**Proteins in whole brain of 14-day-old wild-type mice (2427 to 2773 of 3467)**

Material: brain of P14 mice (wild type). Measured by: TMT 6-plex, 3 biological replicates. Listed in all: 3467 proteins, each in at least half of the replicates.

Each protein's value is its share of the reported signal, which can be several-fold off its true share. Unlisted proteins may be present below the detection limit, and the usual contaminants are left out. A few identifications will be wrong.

| Gene name | Accession | Protein name | Abundance (ppm) |
| --- | --- | --- | --- |
| Tgoln1/Tgoln2 | Q62313 | Trans-Golgi network integral membrane protein 1 | 94 |
| Slc23a2 | Q9EPR4 | Solute carrier family 23 member 2 | 94 |
| Nup214 | Q80U93 | Nuclear pore complex protein Nup214 | 94 |
| Rbm17 | Q8JZX4 | Splicing factor 45 | 94 |
| Actr1b | Q8R5C5 | Beta-centractin | 94 |
| Gramd1b | Q80TI0 | Protein Aster-B | 94 |
| Pin1 | Q9QUR7 | Peptidyl-prolyl cis-trans isomerase NIMA-interacting 1 | 94 |
| Tmed9 | Q99KF1 | Transmembrane emp24 domain-containing protein 9 | 93 |
| Ptcd3 | Q14C51 | Small ribosomal subunit protein mS39 | 93 |
| Cav1/Cav3 | P49817 | Caveolin-1 | 93 |
| Elp2 | Q91WG4 | Elongator complex protein 2 | 93 |
| Nit2 | Q9JHW2 | Omega-amidase NIT2 | 93 |
| Adam11 | Q9R1V4 | Disintegrin and metalloproteinase domain-containing protein 11 | 93 |
| Hibch | Q8QZS1 | 3-hydroxyisobutyryl-CoA hydrolase, mitochondrial | 93 |
| Psmb3 | Q9R1P1 | Proteasome subunit beta type-3 | 93 |
| Scamp3 | O35609 | Secretory carrier-associated membrane protein 3 | 93 |
| Drg1 | P32233 | Developmentally-regulated GTP-binding protein 1 | 93 |
| Abcd2 | Q61285 | ATP-binding cassette sub-family D member 2 | 92 |
| Ddt | O35215 | D-dopachrome decarboxylase | 92 |
| Tapt1 | Q4VBD2 | Transmembrane anterior posterior transformation protein 1 | 92 |
| Bcas3 | Q8CCN5 | BCAS3 microtubule associated cell migration factor | 92 |
| Srsf10 | Q9R0U0 | Serine/arginine-rich splicing factor 10 | 92 |
| Mmut | P16332 | Methylmalonyl-CoA mutase, mitochondrial | 92 |
| Blvrb | Q923D2 | Flavin reductase (NADPH) | 92 |
| Lgals1 | P16045 | Galectin-1 | 92 |
| Olfm1 | O88998 | Noelin | 92 |
| Mgrn1/Rnf157 | Q9D074 | E3 ubiquitin-protein ligase MGRN1 | 92 |
| Adcy8 | P97490 | Adenylate cyclase type 8 | 92 |
| Srp54 | P14576 | Signal recognition particle subunit SRP54 | 91 |
| Atp5mk | Q78IK2 | ATP synthase F(0) complex subunit k, mitochondrial | 91 |
| Ksr2 | Q3UVC0 | Kinase suppressor of Ras 2 | 91 |
| Trappc3 | O55013 | Trafficking protein particle complex subunit 3 | 91 |
| Stx5 | Q8K1E0 | Syntaxin-5 | 91 |
| Gstt1 | Q64471 | Glutathione S-transferase theta-1 | 91 |
| Sdf2 | Q9DCT5 | Stromal cell-derived factor 2 | 91 |
| Plgrkt | Q9D3P8 | Plasminogen receptor (KT) | 91 |
| Pnpla8 | Q8K1N1 | Calcium-independent phospholipase A2-gamma | 91 |
| Lsm4 | Q9QXA5 | U6 snRNA-associated Sm-like protein LSm4 | 91 |
| Dynll2 | Q9D0M5 | Dynein light chain 2, cytoplasmic | 91 |
| Uba3 | Q8C878 | NEDD8-activating enzyme E1 catalytic subunit | 91 |
| Prkag1 | O54950 | 5'-AMP-activated protein kinase subunit gamma-1 | 91 |
| Ripor1 | Q68FE6 | Rho family-interacting cell polarization regulator 1 | 91 |
| Mlc1 | Q8VHK5 | Membrane protein MLC1 | 91 |
| Coa3 | Q9D2R6 | Cytochrome c oxidase assembly factor 3 homolog, mitochondrial | 91 |
| Nid2 | O88322 | Nidogen-2 | 90 |
| Exoc6b | A6H5Z3 | Exocyst complex component 6B | 90 |
| Denr | Q9CQJ6 | Density-regulated protein | 90 |
| Slc25a20 | Q9Z2Z6 | Mitochondrial carnitine/acylcarnitine carrier protein | 90 |
| Adam23 | Q9R1V7 | Disintegrin and metalloproteinase domain-containing protein 23 | 90 |
| Aldh1a1/Aldh1a7 | P24549 | Aldehyde dehydrogenase 1A1 | 90 |
| Trappc14 | Q3UTZ3 | Trafficking protein particle complex subunit 14 | 90 |
| Lingo1 | Q9D1T0 | Leucine-rich repeat and immunoglobulin-like domain-containing nogo receptor-interacting protein 1 | 90 |
| Cfap36 | Q8C6E0 | Cilia- and flagella-associated protein 36 | 90 |
| Dnajb14 | Q149L6 | DnaJ homolog subfamily B member 14 | 90 |
| Srr | Q9QZX7 | Serine racemase | 90 |
| Pcbp2 | Q61990 | Poly(rC)-binding protein 2 | 90 |
| Zzef1 | Q5SSH7 | Zinc finger ZZ-type and EF-hand domain-containing protein 1 | 90 |
| Nenf | Q9CQ45 | Neudesin | 90 |
| Wasl | Q91YD9 | Actin nucleation-promoting factor WASL | 90 |
| Kctd12 | Q6WVG3 | BTB/POZ domain-containing protein KCTD12 | 89 |
| Sgtb | Q8VD33 | Small glutamine-rich tetratricopeptide repeat-containing protein beta | 89 |
| Clcn3 | P51791 | H(+)/Cl(-) exchange transporter 3 | 89 |
| Acy1 | Q99JW2 | Aminoacylase-1 | 89 |
| Rbmx | Q9WV02 | RNA-binding motif protein, X chromosome | 89 |
| Plxnb1 | Q8CJH3 | Plexin-B1 | 89 |
| Snrpa1 | P57784 | U2 small nuclear ribonucleoprotein A' | 89 |
| Sars2 | Q9JJL8 | Serine--tRNA ligase, mitochondrial | 89 |
| Sepsecs | Q6P6M7 | O-phosphoseryl-tRNA(Sec) selenium transferase | 89 |
| Psmd7 | P26516 | 26S proteasome non-ATPase regulatory subunit 7 | 89 |
| Dnajb1 | Q9QYJ3 | DnaJ homolog subfamily B member 1 | 88 |
| Chtop | Q9CY57 | Chromatin target of PRMT1 protein | 88 |
| Dnm2 | P39054 | Dynamin-2 | 88 |
| Dhrs4 | Q99LB2 | Dehydrogenase/reductase SDR family member 4 | 88 |
| Sqstm1 | Q64337 | Sequestosome-1 | 88 |
| Aplp2 | Q06335 | Amyloid beta precursor like protein 2 | 88 |
| Ptpn23 | Q6PB44 | Tyrosine-protein phosphatase non-receptor type 23 | 88 |
| Ube2r2 | Q6ZWZ2 | Ubiquitin-conjugating enzyme E2 R2 | 88 |
| Pik3r4 | Q8VD65 | Phosphoinositide 3-kinase regulatory subunit 4 | 88 |
| C3 | P01027 | Complement C3 | 88 |
| Dmac1 | Q9CQ00 | Distal membrane-arm assembly complex protein 1 | 88 |
| Vkorc1 | Q9CRC0 | Vitamin K epoxide reductase complex subunit 1 | 88 |
| Abl2 | Q4JIM5 | Tyrosine-protein kinase ABL2 | 88 |
| Ppp6r1 | Q7TSI3 | Serine/threonine-protein phosphatase 6 regulatory subunit 1 | 88 |
| Aida | Q8C4Q6 | Axin interactor, dorsalization-associated protein | 88 |
| Slc39a12 | Q5FWH7 | Zinc transporter ZIP12 | 88 |
| Ndufb8 | Q9D6J5 | NADH dehydrogenase [ubiquinone] 1 beta subcomplex subunit 8, mitochondrial | 88 |
| Dgke | Q9R1C6 | Diacylglycerol kinase epsilon | 88 |
| Nt5c | Q9JM14 | 5'(3')-deoxyribonucleotidase, cytosolic type | 87 |
| Hmga1 | P17095 | High mobility group protein HMG-I/HMG-Y | 87 |
| Mblac2 | Q8BL86 | Acyl-coenzyme A thioesterase MBLAC2 | 87 |
| Abraxas2 | Q3TCJ1 | BRISC complex subunit Abraxas 2 | 87 |
| Gns | Q8BFR4 | N-acetylglucosamine-6-sulfatase | 87 |
| Slc6a17 | Q8BJI1 | Sodium-dependent neutral amino acid transporter SLC6A17 | 87 |
| Fmn2 | Q9JL04 | Formin-2 | 87 |
| Maged2 | Q99PB4 | Melanoma-associated antigen D1 | 87 |
| Gpc5 | Q8CAL5 | Glypican-5 | 87 |
| Anpep | P97449 | Aminopeptidase N | 87 |
| Grin2a | P35436 | Glutamate receptor ionotropic, NMDA 2A | 87 |
| Ubfd1 | Q78JW9 | Ubiquitin domain-containing protein UBFD1 | 87 |
| Adck1 | Q9D0L4 | AarF domain-containing protein kinase 1 | 87 |
| Ndufb6 | Q3UIU2 | NADH dehydrogenase [ubiquinone] 1 beta subcomplex subunit 6 | 87 |
| Hsd17b12 | O70503 | Very-long-chain 3-oxoacyl-CoA reductase | 87 |
| Pnpo | Q91XF0 | Pyridoxine-5'-phosphate oxidase | 87 |
| Arfip2 | Q8K221 | Arfaptin-2 | 87 |
| Hnrnph3 | D3YWT1 | Heterogeneous nuclear ribonucleoprotein H3 | 86 |
| Wdfy3 | Q6VNB8 | WD repeat and FYVE domain-containing protein 3 | 86 |
| Mrpl58 | Q8R035 | Large ribosomal subunit protein mL62 | 86 |
| Fam136a | Q9CR98 | Protein FAM136A | 86 |
| Znf638 | Q61464 | Zinc finger protein 638 | 86 |
| Cyth1 | Q9QX11 | Cytohesin-1 | 86 |
| Ca4 | Q64444 | Carbonic anhydrase 4 | 86 |
| Syngr1 | O55100 | Synaptogyrin-1 | 86 |
| Pbxip1 | Q3TVI8 | Pre-B-cell leukemia transcription factor-interacting protein 1 | 86 |
| Fsd1 | Q7TPM6 | Fibronectin type III and SPRY domain-containing protein 1 | 86 |
| Golga5 | Q9QYE6 | Golgin subfamily A member 5 | 86 |
| Rpl37a | P61514 | Large ribosomal subunit protein eL43 | 86 |
| Macrod2 | Q3UYG8 | ADP-ribose glycohydrolase MACROD2 | 86 |
| Cdc23 | Q8BGZ4 | Cell division cycle protein 23 homolog | 86 |
| Vps28 | Q9D1C8 | Vacuolar protein sorting-associated protein 28 homolog | 85 |
| Septin4 | P28661 | Septin-4 | 85 |
| Csk | P41241 | Tyrosine-protein kinase CSK | 85 |
| Agrn | A2ASQ1 | Agrin | 85 |
| Chordc1 | Q9D1P4 | Cysteine and histidine-rich domain-containing protein 1 | 85 |
| Atg5 | Q99J83 | Autophagy protein 5 | 85 |
| Mospd2 | Q9CWP6 | Motile sperm domain-containing protein 2 | 85 |
| Rps27 | Q6ZWU9 | Small ribosomal subunit protein eS27 | 85 |
| Wdr18 | Q4VBE8 | WD repeat-containing protein 18 | 85 |
| Cdh8 | P97291 | Cadherin-8 | 85 |
| Kgd4 | Q9CQX8 | Alpha-ketoglutarate dehydrogenase component 4 | 85 |
| Pum2 | Q3UHW0 | Pumilio homolog 2 | 85 |
| Tmed2 | Q9R0Q3 | Transmembrane emp24 domain-containing protein 2 | 85 |
| Rasgef1a | A6H650 | RasGEF domain family, member 1A | 85 |
| Clcc1 | Q99LI2 | Chloride channel CLIC-like protein 1 | 84 |
| Akr7a2 | Q8CG76 | Aflatoxin B1 aldehyde reductase member 2 | 84 |
| Nudt2 | P56380 | Bis(5'-nucleosyl)-tetraphosphatase [asymmetrical] | 84 |
| Kng1 | O08677 | Kininogen-1 | 84 |
| Dnajb5 | O89114 | DnaJ homolog subfamily B member 5 | 84 |
| Gng3 | P63216 | Guanine nucleotide-binding protein G(I)/G(S)/G(O) subunit gamma-3 | 84 |
| Chp1 | P61022 | Calcineurin B homologous protein 1 | 84 |
| Cad | B2RQC6 | Multifunctional protein CAD | 84 |
| Eif2b2 | Q99LD9 | Translation initiation factor eIF2B subunit beta | 84 |
| Pcsk2 | P21661 | Neuroendocrine convertase 2 | 84 |
| Znf428 | Q8C1M2 | Zinc finger protein 428 | 83 |
| Rhot2 | Q8JZN7 | Mitochondrial Rho GTPase 2 | 83 |
| Slirp | Q9D8T7 | SRA stem-loop-interacting RNA-binding protein, mitochondrial | 83 |
| Ublcp1 | Q8BGR9 | Ubiquitin-like domain-containing CTD phosphatase 1 | 83 |
| Homer2 | Q9QWW1 | Homer protein homolog 2 | 83 |
| Sacs | Q9JLC8 | Sacsin | 83 |
| Carmil2 | Q3V3V9 | Capping protein, Arp2/3 and myosin-I linker protein 2 | 83 |
| Gabarapl1 | Q8R3R8 | Gamma-aminobutyric acid receptor-associated protein-like 1 | 83 |
| Txndc12 | Q9CQU0 | Thioredoxin domain-containing protein 12 | 83 |
| Ndufa5 | Q9CPP6 | NADH dehydrogenase [ubiquinone] 1 alpha subcomplex subunit 5 | 83 |
| Ccdc51 | Q3URS9 | Mitochondrial potassium channel | 83 |
| Ppp1r1b | Q60829 | Protein phosphatase 1 regulatory subunit 1B | 83 |
| Wdr82 | Q8BFQ4 | WD repeat-containing protein 82 | 83 |
| Gucy1a2 | F8VQK3 | Guanylate cyclase soluble subunit alpha-2 | 83 |
| Myo16 | Q5DU14 | Unconventional myosin-XVI | 83 |
| Stard7 | Q8R1R3 | StAR-related lipid transfer protein 7, mitochondrial | 83 |
| Mrps31 | Q61733 | Small ribosomal subunit protein mS31 | 82 |
| Adam10 | O35598 | Disintegrin and metalloproteinase domain-containing protein 10 | 82 |
| Xpo5 | Q924C1 | Exportin-5 | 82 |
| Fga | E9PV24 | Fibrinogen alpha chain | 82 |
| Bola2 | Q8BGS2 | BolA-like protein 2 | 82 |
| Ndufaf4 | Q9D1H6 | NADH dehydrogenase [ubiquinone] 1 alpha subcomplex assembly factor 4 | 82 |
| Apoa4 | P06728 | Apolipoprotein A-IV | 82 |
| Golph3 | Q9CRA5 | Golgi phosphoprotein 3 | 82 |
| Kcnma1 | J3QP84 | Calcium-activated potassium channel subunit alpha-1 | 82 |
| Mrps26 | Q80ZS3 | Small ribosomal subunit protein mS26 | 82 |
| Aldh18a1 | Q9Z110 | Delta-1-pyrroline-5-carboxylate synthase | 81 |
| Oxsm | Q9D404 | 3-oxoacyl-[acyl-carrier-protein] synthase, mitochondrial | 81 |
| Crbn | Q8C7D2 | Protein cereblon | 81 |
| Luc7l | Q9CYI4 | Putative RNA-binding protein Luc7-like 1 | 81 |
| Fubp3 | A2AJ72 | Far upstream element (FUSE) binding protein 3 | 81 |
| Rae1 | Q8C570 | mRNA export factor | 81 |
| Kcnd2/Kcnd3 | Q9Z0V2 | A-type voltage-gated potassium channel KCND2 | 81 |
| Cyfip1 | Q7TMB8 | Cytoplasmic FMR1-interacting protein 1 | 81 |
| Prp4k | Q61136 | Serine/threonine-protein kinase PRP4 homolog | 81 |
| Hectd3 | Q3U487 | E3 ubiquitin-protein ligase HECTD3 | 81 |
| Kit | P05532 | Mast/stem cell growth factor receptor Kit | 81 |
| Bri3bp | Q8BXV2 | BRI3-binding protein | 81 |
| Eif2b1 | Q99LC8 | Translation initiation factor eIF2B subunit alpha | 81 |
| Brd4 | Q9ESU6 | Bromodomain-containing protein 4 | 81 |
| Prmt8 | Q6PAK3 | Protein arginine N-methyltransferase 8 | 80 |
| Lrrfip2 | Q91WK0 | Leucine-rich repeat flightless-interacting protein 2 | 80 |
| Psme3 | P61290 | Proteasome activator complex subunit 3 | 80 |
| Lima1 | Q9ERG0 | LIM domain and actin-binding protein 1 | 80 |
| Acss2 | Q9QXG4 | Acetyl-coenzyme A synthetase, cytoplasmic | 80 |
| Gng12 | Q9DAS9 | Guanine nucleotide-binding protein G(I)/G(S)/G(O) subunit gamma-12 | 80 |
| Prrt3 | Q6PE13 | Proline-rich transmembrane protein 3 | 80 |
| Rsf1 | E9PWW9 | Remodeling and spacing factor 1 | 80 |
| Ube2d3/Ube2d2b | P61079 | Ubiquitin-conjugating enzyme E2 D3 | 80 |
| Psme3ip1 | Q91WE2 | PSME3-interacting protein | 80 |
| Tia1 | P52912 | Cytotoxic granule associated RNA binding protein TIA1 | 80 |
| Nagk | Q9QZ08 | N-acetyl-D-glucosamine kinase | 80 |
| Exd2 | Q8VEG4 | Exonuclease 3'-5' domain-containing protein 2 | 80 |
| Scpep1 | Q920A5 | Retinoid-inducible serine carboxypeptidase | 79 |
| Ube2f | Q9CY34 | NEDD8-conjugating enzyme UBE2F | 79 |
| Nudcd2 | Q9CQ48 | NudC domain-containing protein 2 | 79 |
| Atg2b | Q80XK6 | Autophagy-related protein 2 homolog B | 79 |
| Pcbp1 | P60335 | Poly(rC)-binding protein 1 | 79 |
| Srsf5 | O35326 | Serine/arginine-rich splicing factor 5 | 79 |
| Sart3 | Q9JLI8 | Spliceosome associated factor 3, U4/U6 recycling protein | 79 |
| Lsm11 | Q8BUV6 | U7 snRNA-associated Sm-like protein LSm11 | 79 |
| Rabgap1l | A6H6A9 | Rab GTPase-activating protein 1-like | 79 |
| Mff | Q6PCP5 | Mitochondrial fission factor | 79 |
| Lsm12 | Q9D0R8 | Protein LSM12 | 79 |
| Apoo | Q9DCZ4 | MICOS complex subunit Mic26 | 79 |
| Champ1 | Q8K327 | Chromosome alignment-maintaining phosphoprotein 1 | 79 |
| Tbl2 | Q9R099 | Transducin beta-like protein 2 | 79 |
| Cpsf6 | Q6NVF9 | Cleavage and polyadenylation specificity factor subunit 6 | 79 |
| Stmn3 | O70166 | Stathmin-3 | 79 |
| Brox | Q8K2Q7 | BRO1 domain-containing protein BROX | 79 |
| Ptprn2 | P80560 | Receptor-type tyrosine-protein phosphatase N2 | 79 |
| Insr | P15208 | Insulin receptor | 78 |
| S100a13 | P97352 | Protein S100-A13 | 78 |
| Brsk2 | Q69Z98 | Serine/threonine-protein kinase BRSK2 | 78 |
| Ssr1 | Q9CY50 | Translocon-associated protein subunit alpha | 78 |
| Kcnj10 | Q9JM63 | ATP-sensitive inward rectifier potassium channel 10 | 78 |
| Tex2 | Q6ZPJ0 | Testis-expressed protein 2 | 78 |
| Akr1e2 | Q9DCT1 | 1,5-anhydro-D-fructose reductase | 78 |
| Fundc2 | Q9D6K8 | FUN14 domain-containing protein 2 | 78 |
| Csnk1a1 | Q8BK63 | Casein kinase I isoform alpha | 78 |
| Ppp6r2 | Q8R3Q2 | Serine/threonine-protein phosphatase 6 regulatory subunit 2 | 78 |
| Ptk7 | Q8BKG3 | Inactive tyrosine-protein kinase 7 | 78 |
| Akap8 | Q9DBR0 | A-kinase anchor protein 8 | 78 |
| Trappc10 | Q3TLI0 | Trafficking protein particle complex subunit 10 | 78 |
| Timm9 | Q9WV98 | Mitochondrial import inner membrane translocase subunit Tim9 | 78 |
| Csad | Q9DBE0 | Cysteine sulfinic acid decarboxylase | 77 |
| Prpf31 | Q8CCF0 | U4/U6 small nuclear ribonucleoprotein Prp31 | 77 |
| Gfus | P23591 | GDP-L-fucose synthase | 77 |
| Fhl1 | P97447 | Four and a half LIM domains protein 1 | 77 |
| Pcbp4 | P57724 | Poly(rC)-binding protein 4 | 77 |
| Osbp2 | Q5QNQ6 | Oxysterol-binding protein 2 | 77 |
| Rab4b | Q91ZR1 | Ras-related protein Rab-4B | 77 |
| Shc3 | Q61120 | SHC-transforming protein 3 | 77 |
| Calcoco1 | Q8CGU1 | Calcium-binding and coiled-coil domain-containing protein 1 | 77 |
| Hdac4 | Q6NZM9 | Histone deacetylase 4 | 77 |
| Kcnab2 | P62482 | Voltage-gated potassium channel subunit beta-2 | 77 |
| Lin7b | O88951 | Protein lin-7 homolog B | 77 |
| Abcb1a/Abcb1b/Abcb4 | P21447 | ATP-dependent translocase ABCB1 | 77 |
| C1qbp | O35658 | Complement component 1 Q subcomponent-binding protein, mitochondrial | 77 |
| Pnma8b | G3X9N3 | PNMA family member 8B | 77 |
| Tmem9 | Q9CR23 | Proton-transporting V-type ATPase complex assembly regulator TMEM9 | 77 |
| Sccpdh | Q8R127 | Saccharopine dehydrogenase-like oxidoreductase | 77 |
| Ptpn1 | P35821 | Tyrosine-protein phosphatase non-receptor type 1 | 77 |
| Rab5b | P61021 | Ras-related protein Rab-5B | 77 |
| Rab21 | P35282 | Ras-related protein Rab-21 | 77 |
| Ndufa13 | Q9ERS2 | NADH dehydrogenase [ubiquinone] 1 alpha subcomplex subunit 13 | 77 |
| Mrps21 | P58059 | Small ribosomal subunit protein bS21m | 77 |
| Mt3 | P28184 | Metallothionein-3 | 77 |
| Stk39 | Q9Z1W9 | STE20/SPS1-related proline-alanine-rich protein kinase | 76 |
| Hcn1 | O88704 | Potassium/sodium hyperpolarization-activated cyclic nucleotide-gated channel 1 | 76 |
| Wdr77 | Q99J09 | Methylosome protein WDR77 | 76 |
| Arhgef9 | Q3UTH8 | Rho guanine nucleotide exchange factor 9 | 76 |
| Fdxr | Q61578 | NADPH:adrenodoxin oxidoreductase, mitochondrial | 76 |
| Chchd2 | Q9D1L0 | Coiled-coil-helix-coiled-coil-helix domain-containing protein 2 | 76 |
| Abcb7 | Q61102 | Iron-sulfur clusters transporter ABCB7, mitochondrial | 76 |
| Prkaa2 | Q8BRK8 | 5'-AMP-activated protein kinase catalytic subunit alpha-2 | 76 |
| Pfdn4 | E9Q6U4 | Prefoldin subunit 4 | 76 |
| Fbl | P35550 | rRNA 2'-O-methyltransferase fibrillarin | 76 |
| Comt | O88587 | Catechol O-methyltransferase | 76 |
| Vps13a | Q5H8C4 | Intermembrane lipid transfer protein VPS13A | 76 |
| Pef1 | Q8BFY6 | Peflin | 76 |
| Cfdp1 | O88271 | Craniofacial development protein 1 | 76 |
| Cx3cl1 | O35188 | Fractalkine | 76 |
| Eps15 | P42567 | Epidermal growth factor receptor substrate 15 | 76 |
| Golm2 | Q6P2L7 | Protein GOLM2 | 75 |
| Smap2 | Q7TN29 | Stromal membrane-associated protein 2 | 75 |
| Jpt2 | Q6PGH2 | Jupiter microtubule associated homolog 2 | 75 |
| Elp3 | Q9CZX0 | Elongator complex protein 3 | 75 |
| Sec63 | Q8VHE0 | Translocation protein SEC63 homolog | 75 |
| Ica1 | P97411 | Islet cell autoantigen 1 | 75 |
| Eif3g | Q9Z1D1 | Eukaryotic translation initiation factor 3 subunit G | 75 |
| Kpna1 | Q60960 | Importin subunit alpha-5 | 75 |
| Erlin1 | Q91X78 | Erlin-1 | 75 |
| Bag2 | Q91YN9 | BAG family molecular chaperone regulator 2 | 75 |
| Gspt2 | Q149F3 | Eukaryotic peptide chain release factor GTP-binding subunit ERF3B | 75 |
| Stk4/Stk3 | Q9JI11 | Serine/threonine-protein kinase 4 | 75 |
| Gpatch2 | Q32M26 | Uncharacterized protein C11orf87 homolog | 75 |
| Itgb8 | Q0VBD0 | Integrin beta-8 | 75 |
| Ncbp1 | Q3UYV9 | Nuclear cap-binding protein subunit 1 | 75 |
| Abcf2 | Q99LE6 | ATP-binding cassette sub-family F member 2 | 75 |
| Acsl3 | Q9CZW4 | Fatty acid CoA ligase Acsl3 | 75 |
| Rdh13 | Q8CEE7 | Retinol dehydrogenase 13 | 75 |
| Mtatp8 | P03930 | ATP synthase F(0) complex subunit 8 | 74 |
| Snrpc | Q62241 | U1 small nuclear ribonucleoprotein C | 74 |
| Prmt3 | Q922H1 | Protein arginine N-methyltransferase 3 | 74 |
| Wdr11 | Q8K1X1 | WD repeat-containing protein 11 | 74 |
| Stx6 | Q9JKK1 | Syntaxin-6 | 74 |
| Dap3 | Q9ER88 | Small ribosomal subunit protein mS29 | 74 |
| Cdipt | Q8VDP6 | CDP-diacylglycerol--inositol 3-phosphatidyltransferase | 74 |
| 2410004B18Rik | Q9CWU4 | UPF0690 protein C1orf52 homolog | 73 |
| Prodh | Q9WU79 | Proline dehydrogenase 1, mitochondrial | 73 |
| Atrn | Q9WU60 | Attractin | 73 |
| Kbtbd11 | Q8BNW9 | Kelch repeat and BTB domain-containing protein 11 | 73 |
| Cpox | P36552 | Oxygen-dependent coproporphyrinogen-III oxidase, mitochondrial | 73 |
| Mrpl2 | Q9D773 | Large ribosomal subunit protein uL2m | 73 |
| Washc5 | Q8C2E7 | WASH complex subunit 5 | 73 |
| Nptx2 | O70340 | Neuronal pentraxin-2 | 73 |
| Pip4k2c | Q91XU3 | Phosphatidylinositol 5-phosphate 4-kinase type-2 gamma | 73 |
| Htra2 | Q9JIY5 | Serine protease HTRA2, mitochondrial | 73 |
| Snx7 | Q9CY18 | Sorting nexin-7 | 73 |
| Tmeff1 | Q6PFE7 | Tomoregulin-1 | 73 |
| Trir | Q9D735 | Telomerase RNA component interacting RNase | 72 |
| Cdc42ep4 | Q9JM96 | Cdc42 effector protein 4 | 72 |
| Golga3 | P55937 | Golgin subfamily A member 3 | 72 |
| Lgalsl | Q8VED9 | Galectin-related protein | 72 |
| Mybbp1a | Q7TPV4 | Myb-binding protein 1A | 72 |
| Ttc39b | Q8BYY4 | Tetratricopeptide repeat protein 39B | 72 |
| Plcb4 | V9GXQ9 | Phosphoinositide phospholipase C | 72 |
| Tomm40 | Q9QYA2 | Mitochondrial import receptor subunit TOM40 homolog | 72 |
| Fgfr1op2 | Q9CRA9 | FGFR1 oncogene partner 2 homolog | 72 |
| Fam114a2 | Q8VE88 | Protein FAM114A2 | 72 |
| Cluh | Q5SW19 | Clustered mitochondria protein homolog | 72 |
| Arfgef1 | G3X9K3 | Brefeldin A-inhibited guanine nucleotide-exchange protein 1 | 72 |
| Ggt7 | Q99JP7 | Glutathione hydrolase 7 | 72 |
| Ndufv3 | Q8BK30 | NADH dehydrogenase [ubiquinone] flavoprotein 3, mitochondrial | 72 |
| Phka1 | P18826 | Phosphorylase b kinase regulatory subunit alpha, skeletal muscle isoform | 72 |
| Vat1l | Q80TB8 | Synaptic vesicle membrane protein VAT-1 homolog-like | 72 |
| Acad11 | Q80XL6 | Acyl-CoA dehydrogenase family member 11 | 72 |
| Pgbd5 | D3YZI9 | PiggyBac transposable element-derived protein 5 | 71 |
| Q8C3W1 | Q8C3W1 | Uncharacterized protein C1orf198 homolog | 71 |
| Slc12a6 | Q924N4 | Solute carrier family 12 member 6 | 71 |
| Hmgb3 | O54879 | High mobility group protein B3 | 71 |
| Bcl2l1 | Q64373 | Bcl-2-like protein 1 | 71 |
| Sumo1 | P63166 | Small ubiquitin-related modifier 1 | 71 |
| Lamp1 | P11438 | Lysosome-associated membrane glycoprotein 1 | 71 |
| Ccdc22 | Q9JIG7 | Coiled-coil domain-containing protein 22 | 71 |
| Mrps5 | Q99N87 | Small ribosomal subunit protein uS5m | 71 |
| Tmem163 | Q8C996 | Transmembrane protein 163 | 71 |
| Ythdf1 | P59326 | YTH domain-containing family protein 1 | 71 |
| Rab9a | Q9R0M6 | Ras-related protein Rab-9A | 71 |
| Sra1 | Q80VJ2 | Steroid receptor RNA activator 1 | 71 |
| Cnot2 | Q8C5L3 | CCR4-NOT transcription complex subunit 2 | 71 |
| Prkcz | Q02956 | Protein kinase C zeta type | 71 |
| Shank3 | Q4ACU6 | SH3 and multiple ankyrin repeat domains protein 3 | 71 |
| Stx16 | Q8BVI5 | Syntaxin-16 | 71 |
| Ppp1r10 | Q80W00 | Serine/threonine-protein phosphatase 1 regulatory subunit 10 | 71 |
| Tagln | P37804 | Transgelin | 71 |
| Rbm27 | Q5SFM8 | RNA-binding protein 27 | 70 |
| Bcat2 | O35855 | Branched-chain-amino-acid aminotransferase, mitochondrial | 70 |
| Vps51 | Q3UVL4 | Vacuolar protein sorting-associated protein 51 homolog | 70 |
| Specc1 | Q5SXY1 | Cytospin-B | 70 |
| Prpf4 | Q9DAW6 | U4/U6 small nuclear ribonucleoprotein Prp4 | 70 |
| Rhot1 | Q8BG51 | Mitochondrial Rho GTPase 1 | 70 |
| Akap8l | Q9R0L7 | A-kinase anchor protein 8-like | 70 |
| Mindy1 | Q76LS9 | Ubiquitin carboxyl-terminal hydrolase MINDY-1 | 70 |